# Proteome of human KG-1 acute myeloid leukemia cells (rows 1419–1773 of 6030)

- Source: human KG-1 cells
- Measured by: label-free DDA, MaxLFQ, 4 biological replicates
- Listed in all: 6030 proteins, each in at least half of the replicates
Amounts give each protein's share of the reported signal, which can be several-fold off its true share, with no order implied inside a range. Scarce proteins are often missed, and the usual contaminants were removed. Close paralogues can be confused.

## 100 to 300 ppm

| Gene name | Protein |
| --- | --- |
| AARSD1 | Alanyl-tRNA editing protein Aarsd1 |
| ABHD10 | Palmitoyl-protein thioesterase ABHD10, mitochondrial |
| ACAA1 | 3-ketoacyl-CoA thiolase, peroxisomal |
| ACADVL | Very long-chain specific acyl-CoA dehydrogenase, mitochondrial |
| ADNP | Activity-dependent neuroprotector homeobox protein |
| ALDH1B1 | Aldehyde dehydrogenase X, mitochondrial |
| AP1M1 | AP-1 complex subunit mu-1 |
| ARHGAP45 | Rho GTPase-activating protein 45 |
| BCAT1 | Branched-chain-amino-acid aminotransferase, cytosolic |
| BRD4 | Bromodomain-containing protein 4 |
| BYSL | Bystin |
| CA8 | Carbonic anhydrase-related protein |
| CAPNS1 | Calpain small subunit 1 |
| CD2AP | CD2-associated protein |
| CDK11B/CDK11A | Cyclin-dependent kinase 11B |
| CEP170 | Centrosomal protein of 170 kDa |
| CHAMP1 | Chromosome alignment-maintaining phosphoprotein 1 |
| CHD2 | Chromodomain-helicase-DNA-binding protein 2 |
| CIP29 | CIP29 protein |
| CLIP1 | CAP-Gly domain-containing linker protein 1 |
| COPS4 | COP9 signalosome complex subunit 4 |
| COX6B1 | Cytochrome c oxidase subunit 6B1 |
| CUL1 | Cullin-1 |
| CUL3 | Cullin-3 |
| CWC27 | Spliceosome-associated protein CWC27 homolog |
| CYFIP1 | Cytoplasmic FMR1-interacting protein 1 |
| CYP51A1 | Lanosterol 14-alpha demethylase |
| DNAAF5 | Dynein axonemal assembly factor 5 |
| EEF1E1 | Eukaryotic translation elongation factor 1 epsilon-1 |
| EIF2AK2 | Interferon-induced, double-stranded RNA-activated protein kinase |
| EIF2B1 | Translation initiation factor eIF2B subunit alpha |
| ELOA | Elongin-A |
| ELP1 | Elongator complex protein 1 |
| EPS15L1 | Epidermal growth factor receptor substrate 15-like 1 |
| FAM162A | Protein FAM162A |
| FHOD1 | FH1/FH2 domain-containing protein 1 |
| GBF1 | Golgi-specific brefeldin A-resistance guanine nucleotide exchange factor 1 |
| GINS3 | DNA replication complex GINS protein PSF3 |
| GLG1 | Golgi apparatus protein 1 |
| GMEB2 | Glucocorticoid modulatory element-binding protein 2 |
| GNAS | Guanine nucleotide-binding protein G(s) subunit alpha isoforms short |
| GSS | Glutathione synthetase |
| HDAC2 | Histone deacetylase 2 |
| HLA-DRA | HLA class II histocompatibility antigen, DR alpha chain |
| IKBKB | Inhibitor of nuclear factor kappa-B kinase subunit beta |
| IKZF1 | DNA-binding protein Ikaros |
| ILK | Scaffold protein ILK |
| ITGA4 | Integrin alpha-4 |
| IVD | Isovaleryl-CoA dehydrogenase, mitochondrial |
| KLC1 | Kinesin light chain 1 |
| LACTB2 | Endoribonuclease LACTB2 |
| LAMP2 | Lysosome-associated membrane glycoprotein 2 |
| LIMS1 | LIM and senescent cell antigen-like-containing domain protein 1 |
| LSM8 | U6 snRNA-associated Sm-like protein LSm8 |
| LUC7L3 | Luc7-like protein 3 |
| LYAR | Cell growth-regulating nucleolar protein |
| MACROD1 | ADP-ribose glycohydrolase MACROD1 |
| MAP2K2 | Dual specificity mitogen-activated protein kinase kinase 2 |
| MBOAT7 | Membrane-bound acylglycerophosphatidylinositol O-acyltransferase MBOAT7 |
| MIA3 | Transport and Golgi organization protein 1 homolog |
| MOB1A | MOB kinase activator 1A |
| MRPL37 | Large ribosomal subunit protein mL37 |
| MRPS5 | Small ribosomal subunit protein uS5m |
| MRPS9 | Small ribosomal subunit protein uS9m |
| MTX1 | Metaxin-1 |
| NAA10 | N-alpha-acetyltransferase 10 |
| NCLN | BOS complex subunit NCLN |
| NDE1 | Nuclear distribution protein nudE homolog 1 |
| NDUFA10 | NADH dehydrogenase [ubiquinone] 1 alpha subcomplex subunit 10, mitochondrial |
| NDUFA4 | Cytochrome c oxidase subunit NDUFA4 |
| NDUFA5 | NADH dehydrogenase [ubiquinone] 1 alpha subcomplex subunit 5 |
| NDUFS2 | NADH dehydrogenase [ubiquinone] iron-sulfur protein 2, mitochondrial |
| NIBAN1 | Protein Niban 1 |
| NIFK | MKI67 FHA domain-interacting nucleolar phosphoprotein |
| NIPSNAP2 | Protein NipSnap homolog 2 |
| NOL6 | Nucleolar protein 6 |
| NPLOC4 | Nuclear protein localization protein 4 homolog |
| NUP62 | Nuclear pore glycoprotein p62 |
| NUP85 | Nuclear pore complex protein Nup85 |
| OGFR | Opioid growth factor receptor |
| OSBPL8 | Oxysterol-binding protein-related protein 8 |
| OTUD6B | Deubiquitinase OTUD6B |
| PAFAH1B2 | Platelet-activating factor acetylhydrolase IB subunit alpha2 |
| PDAP1 | 28 kDa heat- and acid-stable phosphoprotein |
| PDCD10 | Programmed cell death protein 10 |
| PFDN5 | Prefoldin subunit 5 |
| PLCG1 | 1-phosphatidylinositol 4,5-bisphosphate phosphodiesterase gamma-1 |
| PPAN | Suppressor of SWI4 1 homolog |
| PRKAR2A | cAMP-dependent protein kinase type II-alpha regulatory subunit |
| PSMD9 | 26S proteasome non-ATPase regulatory subunit 9 |
| PTDSS1 | Phosphatidylserine synthase 1 |
| PUS1 | Pseudouridylate synthase 1 homolog |
| PWP1 | Periodic tryptophan protein 1 homolog |
| PWP2 | Periodic tryptophan protein 2 homolog |
| RAB1B | Ras-related protein Rab-1B |
| RAB3GAP2 | Rab3 GTPase-activating protein non-catalytic subunit |
| RAC1 | Ras-related C3 botulinum toxin substrate 1 |
| RBM10 | RNA-binding protein 10 |
| RCN1 | Reticulocalbin-1 |
| RFC5 | Replication factor C subunit 5 |
| RNF40 | E3 ubiquitin-protein ligase BRE1B |
| ROCK1 | Rho-associated protein kinase 1 |
| RPL35 | Large ribosomal subunit protein uL29 |
| RRM2 | Ribonucleoside-diphosphate reductase subunit M2 |
| RSU1 | Ras suppressor protein 1 |
| RTTN | Rotatin |
| RUFY1 | RUN and FYVE domain-containing protein 1 |
| SCAMP3 | Secretory carrier-associated membrane protein 3 |
| SDHB | Succinate dehydrogenase [ubiquinone] iron-sulfur subunit, mitochondrial |
| SEC13 | Protein SEC13 homolog |
| SEC16A | Protein transport protein Sec16A |
| SEC23B | Protein transport protein Sec23B |
| SEC23IP | SEC23-interacting protein |
| SEC24C | Protein transport protein Sec24C |
| SEC61B | Protein transport protein Sec61 subunit beta |
| SF3B4 | Splicing factor 3B subunit 4 |
| SIN3A | Paired amphipathic helix protein Sin3a |
| SLC25A13 | Electrogenic aspartate/glutamate antiporter SLC25A13, mitochondrial |
| SLC29A1 | Equilibrative nucleoside transporter 1 |
| SNAP23 | Synaptosomal-associated protein 23 |
| SNRPC | U1 small nuclear ribonucleoprotein C |
| SPN | Leukosialin |
| SPTLC1 | Serine palmitoyltransferase 1 |
| SRSF11 | Serine/arginine-rich splicing factor 11 |
| SRSF5 | Serine/arginine-rich splicing factor 5 |
| STAB1 | Stabilin-1 |
| STAU1 | Double-stranded RNA-binding protein Staufen homolog 1 |
| STXBP2 | Syntaxin-binding protein 2 |
| SUN2 | SUN domain-containing protein 2 |
| THEM6 | Protein THEM6 |
| TK1 | Thymidine kinase |
| TM9SF2 | Transmembrane 9 superfamily member 2 |
| TMED2 | Transmembrane emp24 domain-containing protein 2 |
| TOMM22 | Mitochondrial import receptor subunit TOM22 homolog |
| TOMM5 | Mitochondrial import receptor subunit TOM5 homolog |
| TPX2 | Targeting protein for Xklp2 |
| TRMT112 | Multifunctional methyltransferase subunit TRM112-like protein |
| TUBG1/TUBG2 | Tubulin gamma-1 chain |
| UBA3 | NEDD8-activating enzyme E1 catalytic subunit |
| UBE2V2 | Ubiquitin-conjugating enzyme E2 variant 2 |
| UFL1 | E3 UFM1-protein ligase 1 |
| UNC45A | Protein unc-45 homolog A |
| UQCRQ | Cytochrome b-c1 complex subunit 8 |
| URB1 | Nucleolar pre-ribosomal-associated protein 1 |
| USO1 | General vesicular transport factor p115 |
| VWA8 | von Willebrand factor A domain-containing protein 8 |
| WDFY4 | WD repeat- and FYVE domain-containing protein 4 |
| WDR3 | WD repeat-containing protein 3 |
| WDR82 | WD repeat-containing protein 82 |
| YTHDF2 | YTH domain-containing family protein 2 |
| ZMPSTE24 | CAAX prenyl protease 1 homolog |
| ZMYM3 | Zinc finger MYM-type protein 3 |
| ZNF326 | DBIRD complex subunit ZNF326 |
| ZNF638 | Zinc finger protein 638 |

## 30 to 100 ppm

| Gene name | Protein |
| --- | --- |
| AASDHPPT | L-aminoadipate-semialdehyde dehydrogenase-phosphopantetheinyl transferase |
| ABLIM1 | Actin-binding LIM protein 1 |
| ACSL3 | Fatty acid CoA ligase Acsl3 |
| ADA | Adenosine deaminase |
| ADAM10 | Disintegrin and metalloproteinase domain-containing protein 10 |
| ALDH4A1 | Delta-1-pyrroline-5-carboxylate dehydrogenase, mitochondrial |
| APOE | Apolipoprotein E |
| ARFGAP2 | ADP-ribosylation factor GTPase-activating protein 2 |
| ARHGAP4 | Rho GTPase-activating protein 4 |
| ARID1A | AT-rich interactive domain-containing protein 1A |
| ARPC5L | Actin-related protein 2/3 complex subunit 5-like protein |
| ASCC3 | Activating signal cointegrator 1 complex subunit 3 |
| ASH2L | Set1/Ash2 histone methyltransferase complex subunit ASH2 |
| ATP13A1 | Endoplasmic reticulum transmembrane helix translocase |
| ATP6V1E1 | V-type proton ATPase subunit E 1 |
| ATP6V1H | V-type proton ATPase subunit H |
| BCAS2 | Pre-mRNA-splicing factor SPF27 |
| BMS1 | Ribosome biogenesis protein BMS1 homolog |
| BST2 | Bone marrow stromal antigen 2 |
| CAB39 | Calcium-binding protein 39 |
| CBFB | Core-binding factor subunit beta |
| CHD1L | Chromodomain-helicase-DNA-binding protein 1-like |
| CHMP1A | Charged multivesicular body protein 1a |
| CIAO1 | Probable cytosolic iron-sulfur protein assembly protein CIAO1 |
| CNPY2 | Protein canopy homolog 2 |
| COPS3 | COP9 signalosome complex subunit 3 |
| COX7C | Cytochrome c oxidase subunit 7C, mitochondrial |
| CRKL | Crk-like protein |
| CROCC | Rootletin |
| CSNK2A2 | Casein kinase II subunit alpha' |
| CSRP1 | Cysteine and glycine-rich protein 1 |
| CSTF2T | Cleavage stimulation factor subunit 2 tau variant |
| CTNNBL1 | Beta-catenin-like protein 1 |
| CTR9 | RNA polymerase-associated protein CTR9 homolog |
| CUL2 | Cullin-2 |
| CZIB | CXXC motif containing zinc binding protein |
| DAD1 | Dolichyl-diphosphooligosaccharide--protein glycosyltransferase subunit DAD1 |
| DAP3 | Small ribosomal subunit protein mS29 |
| DDAH1 | N(G),N(G)-dimethylarginine dimethylaminohydrolase 1 |
| DDHD2 | Triacylglycerol hydrolase DDHD2 |
| DFFA | DNA fragmentation factor subunit alpha |
| DHCR7 | 7-dehydrocholesterol reductase |
| DHX16 | Pre-mRNA-splicing factor ATP-dependent RNA helicase DHX16 |
| DHX36 | ATP-dependent DNA/RNA helicase DHX36 |
| DICER1 | Endoribonuclease Dicer |
| DNAJA3 | DnaJ homolog subfamily A member 3, mitochondrial |
| DPP7 | Dipeptidyl peptidase 2 |
| DR1 | Protein Dr1 |
| EIF2B2 | Translation initiation factor eIF2B subunit beta |
| EIF2B3 | Translation initiation factor eIF2B subunit gamma |
| ELAC2 | Zinc phosphodiesterase ELAC protein 2 |
| EMG1 | Ribosomal RNA small subunit methyltransferase NEP1 |
| EPS15 | Epidermal growth factor receptor substrate 15 |
| ERG | Transcriptional regulator ERG |
| EXOC5 | Exocyst complex component 5 |
| FECH | Ferrochelatase, mitochondrial |
| GATAD2A | Transcriptional repressor p66-alpha |
| GFPT1 | Glutamine--fructose-6-phosphate aminotransferase [isomerizing] 1 |
| GLUL | Glutamine synthetase |
| GNL2 | Nucleolar GTP-binding protein 2 |
| GOLGA8R | Golgin subfamily A member 8R |
| GPD1L | Glycerol-3-phosphate dehydrogenase 1-like protein |
| GPD2 | Glycerol-3-phosphate dehydrogenase, mitochondrial |
| GPHN | Gephyrin |
| GPX7 | Glutathione peroxidase 7 |
| GRSF1 | G-rich sequence factor 1 |
| GTF3C1 | General transcription factor 3C polypeptide 1 |
| GYS1 | Glycogen [starch] synthase, muscle |
| H1-10 | Histone H1.10 |
| HARS1 | Histidine--tRNA ligase, cytoplasmic |
| HDGFL2 | Hepatoma-derived growth factor-related protein 2 |
| HEXA | Beta-hexosaminidase subunit alpha |
| HIBCH | 3-hydroxyisobutyryl-CoA hydrolase, mitochondrial |
| HLA-B | HLA class I histocompatibility antigen, B alpha chain |
| HMGN1 | Non-histone chromosomal protein HMG-14 |
| HMOX2 | Heme oxygenase 2 |
| HNRNPH2 | Heterogeneous nuclear ribonucleoprotein H2 |
| HSPA14 | Heat shock 70 kDa protein 14 |
| IFIT5 | Interferon-induced protein with tetratricopeptide repeats 5 |
| INF2 | Inverted formin-2 |
| IPO11 | Importin-11 |
| IRF2BP1 | Interferon regulatory factor 2-binding protein 1 |
| JPT2 | Jupiter microtubule associated homolog 2 |
| KIF15 | Kinesin-like protein KIF15 |
| LAS1L | Ribosomal biogenesis protein LAS1L |
| LSM14A | Protein LSM14 homolog A |
| LSS | Lanosterol synthase |
| MAP2K1 | Dual specificity mitogen-activated protein kinase kinase 1 |
| MAPKAPK3 | MAP kinase-activated protein kinase 3 |
| MEMO1 | Protein MEMO1 |
| MESD | LRP chaperone MESD |
| MOV10 | Helicase MOV-10 |
| MRPL38 | Large ribosomal subunit protein mL38 |
| MRPS2 | Small ribosomal subunit protein uS2m |
| MRPS22 | Small ribosomal subunit protein mS22 |
| MYCBP | c-Myc-binding protein |
| NDUFA9 | NADH dehydrogenase [ubiquinone] 1 alpha subcomplex subunit 9, mitochondrial |
| NDUFAB1 | Acyl carrier protein, mitochondrial |
| NDUFAF2 | NADH dehydrogenase [ubiquinone] 1 alpha subcomplex assembly factor 2 |
| NDUFS6 | NADH dehydrogenase [ubiquinone] iron-sulfur protein 6, mitochondrial |
| NDUFV3 | NADH dehydrogenase [ubiquinone] flavoprotein 3, mitochondrial |
| NEMF | Ribosome quality control complex subunit NEMF |
| NLN | Neurolysin, mitochondrial |
| NOP14 | Nucleolar protein 14 |
| NSUN5 | 28S rRNA (cytosine-C(5))-methyltransferase |
| NT5C2 | Cytosolic purine 5'-nucleotidase |
| NTPCR | Cancer-related nucleoside-triphosphatase |
| NUCKS1 | Nuclear ubiquitous casein and cyclin-dependent kinase substrate 1 |
| NUP188 | Nucleoporin NUP188 |
| NUP43 | Nucleoporin Nup43 |
| NUP54 | Nucleoporin p54 |
| OSBP | Oxysterol-binding protein 1 |
| PARVG | Gamma-parvin |
| PBRM1 | Protein polybromo-1 |
| PDE12 | 2',5'-phosphodiesterase 12 |
| PDHX | Pyruvate dehydrogenase protein X component, mitochondrial |
| PELP1 | Proline-, glutamic acid- and leucine-rich protein 1 |
| PGM1 | Phosphoglucomutase-1 |
| PIN1 | Peptidyl-prolyl cis-trans isomerase NIMA-interacting 1 |
| PLRG1 | Pleiotropic regulator 1 |
| PMVK | Phosphomevalonate kinase |
| PNPO | Pyridoxine-5'-phosphate oxidase |
| POLDIP2 | Polymerase delta-interacting protein 2 |
| POLR1B | DNA-directed RNA polymerase I subunit RPA2 |
| POLR2H | DNA-directed RNA polymerases I, II, and III subunit RPABC3 |
| POLRMT | DNA-directed RNA polymerase, mitochondrial |
| PPP1R7 | Protein phosphatase 1 regulatory subunit 7 |
| PPP1R8 | Nuclear inhibitor of protein phosphatase 1 |
| PPP3CA | Protein phosphatase 3 catalytic subunit alpha |
| PRRC2A | Protein PRRC2A |
| PSMB9 | Proteasome subunit beta type-9 |
| PSMD10 | 26S proteasome non-ATPase regulatory subunit 10 |
| PSMG1 | Proteasome assembly chaperone 1 |
| PTGES2 | Prostaglandin E synthase 2 |
| PTPN7 | Tyrosine-protein phosphatase non-receptor type 7 |
| PYCARD | Apoptosis-associated speck-like protein containing a CARD |
| PYCR3 | Pyrroline-5-carboxylate reductase 3 |
| PYGB | Glycogen phosphorylase, brain form |
| RAB27A | Ras-related protein Rab-27A |
| RAB27B | Ras-related protein Rab-27B |
| RAB35 | Ras-related protein Rab-35 |
| RAB3GAP1 | Rab3 GTPase-activating protein catalytic subunit |
| RAB6A | Ras-related protein Rab-6A |
| RAD21 | Double-strand-break repair protein rad21 homolog |
| RAE1 | mRNA export factor RAE1 |
| RANBP9 | Ran-binding protein 9 |
| RASAL3 | RAS protein activator like-3 |
| RBM15 | RNA-binding protein 15 |
| RBM26 | RNA-binding protein 26 |
| RBM34 | RNA-binding protein 34 |
| RECQL | ATP-dependent DNA helicase Q1 |
| RIOK1 | Serine/threonine-protein kinase RIO1 |
| RNF114 | E3 ubiquitin-protein ligase RNF114 |
| RNF20 | E3 ubiquitin-protein ligase BRE1A |
| RPL7L1 | Ribosomal protein uL30-like |
| RRP9 | U3 small nucleolar RNA-interacting protein 2 |
| SASH3 | SAM and SH3 domain-containing protein 3 |
| SATB1 | DNA-binding protein SATB1 |
| SBDS | Ribosome maturation protein SBDS |
| SCFD1 | Sec1 family domain-containing protein 1 |
| SCYL1 | N-terminal kinase-like protein |
| SF3B6 | Splicing factor 3B subunit 6 |
| SIPA1 | Signal-induced proliferation-associated protein 1 |
| SLC16A3 | Monocarboxylate transporter 4 |
| SLC25A22 | Mitochondrial glutamate carrier 1 |
| SMARCE1 | SWI/SNF-related matrix-associated actin-dependent regulator of chromatin subfamily E member 1 |
| SNRPE | Small nuclear ribonucleoprotein E |
| SNX2 | Sorting nexin-2 |
| SNX5 | Sorting nexin-5 |
| SPART | Spartin |
| SPCS2 | Signal peptidase complex subunit 2 |
| SQLE | Squalene monooxygenase |
| STK4 | Serine/threonine-protein kinase 4 |
| TAOK3 | Serine/threonine-protein kinase TAO3 |
| TAP2 | Antigen peptide transporter 2 |
| TBCD | Tubulin-specific chaperone D |
| TFG | Protein TFG |
| THUMPD1 | THUMP domain-containing protein 1 |
| TLE3 | Transducin-like enhancer protein 3 |
| TMED5 | Transmembrane emp24 domain-containing protein 5 |
| TMEM214 | Transmembrane protein 214 |
| TP53BP1 | TP53-binding protein 1 |
| TRIP12 | E3 ubiquitin-protein ligase TRIP12 |
| TRRAP | Transformation/transcription domain-associated protein |
| TSPO | Translocator protein |
| TXNDC17 | Thioredoxin domain-containing protein 17 |
| UBAP2 | Ubiquitin-associated protein 2 |
| UBE2L6 | Ubiquitin/ISG15-conjugating enzyme E2 L6 |
| UBQLN1 | Ubiquilin-1 |
| UCK2 | Uridine-cytidine kinase 2 |
| UTP14A | U3 small nucleolar RNA-associated protein 14 homolog A |
| VPS52 | Vacuolar protein sorting-associated protein 52 homolog |
| WAS | Actin nucleation-promoting factor WAS |
| WBP11 | WW domain-binding protein 11 |
| WDR18 | WD repeat-containing protein 18 |
| WDR74 | WD repeat-containing protein 74 |
| WDR77 | Methylosome protein WDR77 |
| XPO7 | Exportin-7 |
| YBX3 | Y-box-binding protein 3 |
| YLPM1 | YLP motif-containing protein 1 |
| ZW10 | Centromere/kinetochore protein zw10 homolog |